# BP2934 (Two component system response regulator), Bordetella pertussis [Q7VUY1]

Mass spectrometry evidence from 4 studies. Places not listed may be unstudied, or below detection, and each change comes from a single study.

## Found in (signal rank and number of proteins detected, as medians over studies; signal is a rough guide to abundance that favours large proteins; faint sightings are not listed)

- cultured cells; no. 740 of 1500 (3 studies, 520 to 880)

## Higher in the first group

- Bordetella pertussis Tohama I cultured in Steiner-Scholte medium | iron-depleted vs iron-replete medium, wild type | quantified only in WT iron-depleted (n=4)

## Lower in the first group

- Bordetella pertussis Tohama I cultured in Steiner-Scholte medium | hfq deletion vs wild type, both in iron-depleted medium | quantified only in WT iron-depleted (n=4)